**PST3, NAD(P)H quinone oxidoreductase PST3 in Candida albicans**

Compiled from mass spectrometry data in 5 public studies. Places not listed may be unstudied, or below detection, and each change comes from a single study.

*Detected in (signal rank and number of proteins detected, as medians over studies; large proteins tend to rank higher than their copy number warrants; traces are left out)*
- cultured cells: #320 of 3600 (3 studies, 180 to 410)
- bone marrow-derived macrophages (Mus musculus with Candida albicans): #600 of 9300 (1 study)

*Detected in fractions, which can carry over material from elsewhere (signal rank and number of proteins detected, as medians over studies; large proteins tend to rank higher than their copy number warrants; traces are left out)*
- cultured cells, mitochondria: #350 of 2000 (1 study)